Lipids detected in wild-type human HEK293 cells by targeted positive-mode LC-MS/MS

Whole wild-type HEK293 cells were extracted in methanol/water and analysed with a targeted reversed-phase LC-MS/MS panel run in positive ion mode. The panel covers neutral lipids (cholesteryl esters, di- and triglycerides), glycerophospholipids and sphingolipids, including glycosphingolipids on the glucocerebrosidase (GBA1) pathway. These cells are the wild-type reference for studies of GBA1 loss of function, which is relevant to Gaucher and Parkinson's disease.

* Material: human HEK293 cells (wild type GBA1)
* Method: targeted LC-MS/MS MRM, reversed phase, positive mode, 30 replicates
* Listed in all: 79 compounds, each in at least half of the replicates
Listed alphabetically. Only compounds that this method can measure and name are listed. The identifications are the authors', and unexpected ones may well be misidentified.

* CE 16:1
* CE 18:1
* CE 18:2
* CE 20:4
* CE 20:5
* CE 22:6
* Cer 18:1;O2/16:0
* Cer 18:1;O2/18:0
* Cer 18:1;O2/24:0
* Cer 18:1;O2/24:1
* Cholesterol
* Coenzyme Q10
* DG 16:0_18:1
* DG 16:0_20:4
* DG 18:0_18:1
* DG 18:0_20:4
* DG 18:1_18:1
* DG 18:1_20:4
* Gb3 18:1;O2/16:0
* Gb3 18:1;O2/18:0
* Gb3 18:1;O2/24:0
* Gb3 18:1;O2/24:1
* HexCer 18:1;O2/16:0
* HexCer 18:1;O2/18:0
* HexCer 18:1;O2/22:0
* HexCer 18:1;O2/24:0
* HexCer 18:1;O2/24:1
* LacCer 18:1;O2/16:0
* LacCer 18:1;O2/18:0
* LacCer 18:1;O2/24:0
* LacCer 18:1;O2/24:1
* LPC 16:0
* LPC 16:1
* LPC 18:0
* LPC 18:1
* LPC 20:4
* LPC 22:6
* LPC 24:0
* LPC 24:1
* LPC 26:0
* LPC O-16:0
* MG 16:0
* MG 18:0
* MG 18:1
* PC 16:0/9:0;CHO
* PC 34:1
* PC 36:1
* PC 36:2
* PC 36:4
* PC 38:4
* PC 38:6
* PC 40:5
* PC 40:6
* PC O-16:0/2:0
* PC O-18:0/2:0
* PE 34:1
* PE 36:1
* PE 36:2
* PE 36:4
* PE 38:4
* PE 38:5
* PE 38:6
* PE 40:4
* PE 40:6
* PE 40:7
* S1P
* SM 18:1;O2/16:0
* SM 18:1;O2/18:0
* SM 18:1;O2/24:0
* SM 18:1;O2/24:1
* Sphinganine 1-phosphate
* Sphingosine
* TG 18:0_36:2
* TG 18:1_34:2
* TG 18:1_34:3
* TG 20:4_32:1
* TG 20:4_34:2
* TG 20:4_36:2
* TG 22:6_36:2

The panel spans ceramides, hexosylceramides (which include glucosylceramide), lactosylceramides and the globoside Gb3, which is made from glucosylceramide. Oxidized and platelet-activating-factor-like phosphatidylcholines (PC 16:0/9:0;CHO, PC O-16:0/2:0) were also detected.